**Effect of acetate on the culture supernatant of Eggerthella lenta strain Valencia in defined medium**

This gut Actinobacterium cannot grow on sugars. According to the study, it instead draws carbon from acetate and gains energy by breaking down arginine. Strain Valencia was cultured anaerobically for 50 hours in defined EDM1 medium with 10 mM or no added acetate, and the metabolites in the spent medium were compared.

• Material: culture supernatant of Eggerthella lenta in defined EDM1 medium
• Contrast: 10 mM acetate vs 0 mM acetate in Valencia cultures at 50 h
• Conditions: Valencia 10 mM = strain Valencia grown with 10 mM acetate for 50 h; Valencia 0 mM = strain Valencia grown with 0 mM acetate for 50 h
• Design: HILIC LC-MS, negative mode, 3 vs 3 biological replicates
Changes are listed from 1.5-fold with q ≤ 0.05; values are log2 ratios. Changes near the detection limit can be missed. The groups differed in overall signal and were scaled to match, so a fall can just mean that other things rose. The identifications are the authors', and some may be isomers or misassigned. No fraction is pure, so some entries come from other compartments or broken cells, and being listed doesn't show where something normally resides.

Of 59 compounds compared, 17 were higher and 6 lower in “Valencia 10 mM” than in “Valencia 0 mM”.

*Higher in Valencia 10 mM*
• Indoleacetic acid; +7.2, 3/3 agree
• N-Acetylornithine; +6.5, 3/3 agree
• N-Acetyltryptophan; +5.0, 3/3 agree
• Orotic acid; +4.7, 3/3 agree
• N-Acetylphenylalanine; +4.5, 3/3 agree
• Ornithine; +4.1, 3/3 agree
• 2-Hydroxyglutaric acid; +3.7, 3/3 agree
• 4,6-Dihydroxypyrimidine; +3.6, 3/3 agree
• Leucinic acid; +2.7, 3/3 agree
• Glutamine; +2.6, 3/3 agree
• N-Acetylleucine; +2.4, 3/3 agree
• Thymidine; +2.2, 3/3 agree
• Threonic acid; +2.0, 3/3 agree
• Phenyllactic acid; +1.7, 3/3 agree
• Malonic acid; +1.5, 3/3 agree
• Glutamic acid; +1.3, 3/3 agree
• Lysine; +1.0, 3/3 agree

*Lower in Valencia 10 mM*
• Pro-Arg; -5.7, 3/3 agree
• Ile-Arg; -4.2, 3/3 agree
• Pantothenic acid; -3.8, 3/3 agree
• Arginine; -1.3, 3/3 agree
• o-Tyrosine; -0.9, 3/3 agree
• 4-Guanidinobutanoic acid; -0.8, 3/3 agree

Cultures lacking acetate resemble sterile medium, so the differences mostly mark growth that acetate makes possible. Arginine and the dipeptides Pro-Arg and Ile-Arg decline while ornithine and N-acetylornithine rise, pointing to arginine catabolism. Pantothenic acid is also depleted, consistent with uptake by growing cells.